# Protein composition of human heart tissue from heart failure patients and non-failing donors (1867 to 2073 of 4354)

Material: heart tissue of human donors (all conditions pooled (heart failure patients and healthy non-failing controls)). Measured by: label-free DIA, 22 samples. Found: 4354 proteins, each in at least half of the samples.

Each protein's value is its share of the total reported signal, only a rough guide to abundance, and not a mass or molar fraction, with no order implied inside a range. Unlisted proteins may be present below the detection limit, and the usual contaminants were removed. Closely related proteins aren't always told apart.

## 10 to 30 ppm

| gene name | protein name |
| --- | --- |
| AASDHPPT | L-aminoadipate-semialdehyde dehydrogenase-phosphopantetheinyl transferase |
| ABCB10 | ATP-binding cassette sub-family B member 10, mitochondrial |
| ABHD14B | Putative protein-lysine deacylase ABHD14B |
| ABLIM3 | Actin-binding LIM protein 3 |
| ACSF2 | Medium-chain acyl-CoA ligase ACSF2, mitochondrial |
| ACY1 | Aminoacylase-1 |
| ACYP1 | Acylphosphatase-1 |
| ADD3 | Gamma-adducin |
| ADK | Adenosine kinase |
| ADPRS | ADP-ribosylhydrolase ARH3 |
| APOL2 | Apolipoprotein L2 |
| ARL2 | ADP-ribosylation factor-like protein 2 |
| ARMC1 | Armadillo repeat-containing protein 1 |
| ATP6V1G1 | V-type proton ATPase subunit G 1 |
| AZU1 | Azurocidin |
| BCO2 | Carotenoid-cleaving dioxygenase, mitochondrial |
| BOLA2 | BolA-like protein 2 |
| BUB3 | Mitotic checkpoint protein BUB3 |
| C6 | Complement component C6 |
| CAB39 | Calcium-binding protein 39 |
| CAND2 | Cullin-associated NEDD8-dissociated protein 2 |
| CAPRIN1 | Caprin-1 |
| CD34 | Hematopoietic progenitor cell antigen CD34 |
| CD46 | Membrane cofactor protein |
| CD93 | Complement component C1q receptor |
| CHCHD4 | Mitochondrial intermembrane space import and assembly protein 40 |
| CHID1 | Chitinase domain-containing protein 1 |
| CHTOP | Chromatin target of PRMT1 protein |
| CNPY2 | Protein canopy homolog 2 |
| COASY | Bifunctional coenzyme A synthase |
| COPS8 | COP9 signalosome complex subunit 8 |
| CORO1B | Coronin-1B |
| CPNE1 | Copine-1 |
| CRADD | Death domain-containing protein CRADD |
| CRK | Adapter molecule crk |
| CTSL | Procathepsin L |
| CUTC | Copper homeostasis protein cutC homolog |
| CYB5B | Cytochrome b5 type B |
| D2HGDH | D-2-hydroxyglutarate dehydrogenase, mitochondrial |
| DAD1 | Dolichyl-diphosphooligosaccharide--protein glycosyltransferase subunit DAD1 |
| DDX6 | Probable ATP-dependent RNA helicase DDX6 |
| DHODH | Dihydroorotate dehydrogenase (quinone), mitochondrial |
| DHX15 | ATP-dependent RNA helicase DHX15 |
| DNAJC3 | DnaJ homolog subfamily C member 3 |
| DOCK1 | Dedicator of cytokinesis protein 1 |
| DOCK9 | Dedicator of cytokinesis protein 9 |
| DPP3 | Dipeptidyl peptidase 3 |
| DPP7 | Dipeptidyl peptidase 2 |
| EHHADH | Peroxisomal bifunctional enzyme |
| EIF3B | Eukaryotic translation initiation factor 3 subunit B |
| EIF3E | Eukaryotic translation initiation factor 3 subunit E |
| EIF3G | Eukaryotic translation initiation factor 3 subunit G |
| EIF3H | Eukaryotic translation initiation factor 3 subunit H |
| EIF4A3 | Eukaryotic initiation factor 4A-III |
| EIF4H | Eukaryotic translation initiation factor 4H |
| ELANE | Neutrophil elastase |
| ELMOD2 | ELMO domain-containing protein 2 |
| EMILIN2 | EMILIN-2 |
| ENDOG | Endonuclease G, mitochondrial |
| ERAP1 | Endoplasmic reticulum aminopeptidase 1 |
| ERGIC1 | Endoplasmic reticulum-Golgi intermediate compartment protein 1 |
| ERI3 | ERI1 exoribonuclease 3 |
| ERO1A | ERO1-like protein alpha |
| ETF1 | Eukaryotic peptide chain release factor subunit 1 |
| EVPL | Envoplakin |
| EXOG | Nuclease EXOG, mitochondrial |
| FBL | rRNA 2'-O-methyltransferase fibrillarin |
| FGF12 | Fibroblast growth factor 12 |
| FILIP1 | Filamin-A-interacting protein 1 |
| FLII | Protein flightless-1 homolog |
| FSD2 | Fibronectin type III and SPRY domain-containing protein 2 |
| FXR1 | RNA-binding protein FXR1 |
| GCAT | 2-amino-3-ketobutyrate coenzyme A ligase, mitochondrial |
| GNAO1 | Guanine nucleotide-binding protein G(o) subunit alpha |
| GNS | N-acetylglucosamine-6-sulfatase |
| GORASP2 | Golgi reassembly-stacking protein 2 |
| GPD2 | Glycerol-3-phosphate dehydrogenase, mitochondrial |
| GSTT1 | Glutathione S-transferase theta-1 |
| GSTZ1 | Maleylacetoacetate isomerase |
| HABP2 | Factor VII-activating protease |
| HDHD3 | Haloacid dehalogenase-like hydrolase domain-containing protein 3 |
| HGS | Hepatocyte growth factor-regulated tyrosine kinase substrate |
| HINT3 | Adenosine 5'-monophosphoramidase HINT3 |
| HSDL1 | Inactive hydroxysteroid dehydrogenase-like protein 1 |
| IDE | Insulin-degrading enzyme |
| IGLV1-47 | Immunoglobulin lambda variable 1-47 |
| ILF2 | Interleukin enhancer-binding factor 2 |
| IMPDH2 | Inosine-5'-monophosphate dehydrogenase 2 |
| INPP5A | Inositol polyphosphate-5-phosphatase A |
| IST1 | IST1 homolog |
| ITGA1 | Integrin alpha-1 |
| ITGAV | Integrin alpha-V |
| KANK2 | KN motif and ankyrin repeat domain-containing protein 2 |
| LDAF1 | Lipid droplet assembly factor 1 |
| LGALS7 | Galectin-7 |
| LIMS3/LIMS4 | LIM and senescent cell antigen-like-containing domain protein 3 |
| LMOD3 | Leiomodin-3 |
| LNPEP | Leucyl-cystinyl aminopeptidase |
| LNPK | Endoplasmic reticulum junction formation protein lunapark |
| LOC128706665 | Alternative protein MKKS |
| LPL | Lipoprotein lipase |
| LRRC59 | Leucine-rich repeat-containing protein 59 |
| LTF | Lactotransferrin |
| MAPRE2 | Microtubule-associated protein RP/EB family member 2 |
| MARCHF5 | E3 ubiquitin-protein ligase MARCHF5 |
| MIA3 | Transport and Golgi organization protein 1 homolog |
| MPI | Mannose-6-phosphate isomerase |
| MRPL16 | Large ribosomal subunit protein uL16m |
| MRPL18 | Large ribosomal subunit protein uL18m |
| MRPL19 | Large ribosomal subunit protein bL19m |
| MRPL21 | Large ribosomal subunit protein bL21m |
| MRPL24 | Large ribosomal subunit protein uL24m |
| MRPL51 | Large ribosomal subunit protein mL51 |
| MRPL55 | Large ribosomal subunit protein mL55 |
| MRPL57 | Large ribosomal subunit protein mL63 |
| MRPS17 | Small ribosomal subunit protein uS17m |
| MRPS18A | Large ribosomal subunit protein mL66 |
| MYH4 | Myosin-4 |
| NAA10 | N-alpha-acetyltransferase 10 |
| NANS | N-acetylneuraminate-9-phosphate synthase |
| NAPA | Alpha-soluble NSF attachment protein |
| NAPRT | Nicotinate phosphoribosyltransferase |
| NDUFAF1 | Complex I intermediate-associated protein 30, mitochondrial |
| NDUFAF5 | Arginine-hydroxylase NDUFAF5, mitochondrial |
| NIF3L1 | NIF3-like protein 1 |
| NOL3 | Nucleolar protein 3 |
| NPEPL1 | Probable aminopeptidase NPEPL1 |
| NPLOC4 | Nuclear protein localization protein 4 homolog |
| NTMT1 | N-terminal Xaa-Pro-Lys N-methyltransferase 1 |
| NUDT6 | Nucleoside diphosphate-linked moiety X motif 6 |
| NUDT9 | ADP-ribose pyrophosphatase, mitochondrial |
| OXA1L | Mitochondrial inner membrane protein OXA1L |
| OXSM | 3-oxoacyl-[acyl-carrier-protein] synthase, mitochondrial |
| P4HA1 | Prolyl 4-hydroxylase subunit alpha-1 |
| PAICS | Bifunctional phosphoribosylaminoimidazole carboxylase/phosphoribosylaminoimidazole succinocarboxamide synthetase |
| PALM2AKAP2 | PALM2-AKAP2 fusion protein |
| PCYT1A | Choline-phosphate cytidylyltransferase A |
| PDF | Peptide deformylase, mitochondrial |
| PERM1 | PGC-1 and ERR-induced regulator in muscle protein 1 |
| PGAM5 | Serine/threonine-protein phosphatase PGAM5, mitochondrial |
| PHKA1 | Phosphorylase b kinase regulatory subunit alpha, skeletal muscle isoform |
| PLD3 | 5'-3' exonuclease PLD3 |
| PMVK | Phosphomevalonate kinase |
| PNP | Purine nucleoside phosphorylase |
| POFUT1 | GDP-fucose protein O-fucosyltransferase 1 |
| PPA1 | Inorganic pyrophosphatase |
| PPP1R14B | Protein phosphatase 1 regulatory subunit 14B |
| PPP1R14C | Protein phosphatase 1 regulatory subunit 14C |
| PRKAG1 | 5'-AMP-activated protein kinase subunit gamma-1 |
| PRMT5 | Protein arginine N-methyltransferase 5 |
| PROB1 | Proline-rich basic protein 1 |
| PROS1 | Vitamin K-dependent protein S |
| PRPSAP2 | Phosphoribosyl pyrophosphate synthase-associated protein 2 |
| PSMD9 | 26S proteasome non-ATPase regulatory subunit 9 |
| PTDSS1 | Phosphatidylserine synthase 1 |
| PTER | N-acetyltaurine hydrolase |
| QNG1 | Queuosine 5'-phosphate N-glycosylase/hydrolase |
| RAB8A | Ras-related protein Rab-8A |
| RABGGTA | Geranylgeranyl transferase type-2 subunit alpha |
| RAD23A | UV excision repair protein RAD23 homolog A |
| RHEB | GTP-binding protein Rheb |
| RNPEP | Aminopeptidase B |
| RNPS1 | RNA-binding protein with serine-rich domain 1 |
| RPIA | Ribose-5-phosphate isomerase |
| RPL3 | Large ribosomal subunit protein uL3 |
| RRAD | GTP-binding protein RAD |
| RRAGC | Ras-related GTP-binding protein C |
| SAMHD1 | Deoxynucleoside triphosphate triphosphohydrolase SAMHD1 |
| SARS2 | Serine--tRNA ligase, mitochondrial |
| SCRN1 | Secernin-1 |
| SEPTIN10 | Septin-10 |
| SH3GLB1 | Endophilin-B1 |
| SH3KBP1 | SH3 domain-containing kinase-binding protein 1 |
| SLC4A1 | Band 3 anion transport protein |
| SMAP1 | Stromal membrane-associated protein 1 |
| SMTN | Smoothelin |
| SNRNP70 | U1 small nuclear ribonucleoprotein 70 kDa |
| SNX5 | Sorting nexin-5 |
| SRSF10 | Serine/arginine-rich splicing factor 10 |
| STEAP4 | Metalloreductase STEAP4 |
| STMN1 | Stathmin |
| STRN3 | Striatin-3 |
| STXBP1 | Syntaxin-binding protein 1 |
| STXBP6 | Syntaxin-binding protein 6 |
| SULT1A1 | Sulfotransferase 1A1 |
| SUN2 | SUN domain-containing protein 2 |
| TES | Testin |
| THAP4 | Peroxynitrite isomerase THAP4 |
| TIMM50 | Mitochondrial import inner membrane translocase subunit TIM50 |
| TIMM9 | Mitochondrial import inner membrane translocase subunit Tim9 |
| TMEM245 | Transmembrane protein 245 |
| TMEM256 | Transmembrane protein 256 |
| TMEM70 | Transmembrane protein 70, mitochondrial |
| TMPO | Lamina-associated polypeptide 2, isoform alpha |
| TOR1AIP1 | Torsin-1A-interacting protein 1 |
| TRIM28 | Transcription intermediary factor 1-beta |
| TSFM | Elongation factor Ts, mitochondrial |
| TSN | Translin |
| TSPAN9 | Tetraspanin-9 |
| TXLNB | Beta-taxilin |
| UBR3 | E3 ubiquitin-protein ligase UBR3 |
| UBXN1 | UBX domain-containing protein 1 |
| UCHL3 | Ubiquitin carboxyl-terminal hydrolase isozyme L3 |
| VAMP2 | Vesicle-associated membrane protein 2 |
| VARS1 | Valine--tRNA ligase |
| VPS25 | Vacuolar protein-sorting-associated protein 25 |
| VWA8 | von Willebrand factor A domain-containing protein 8 |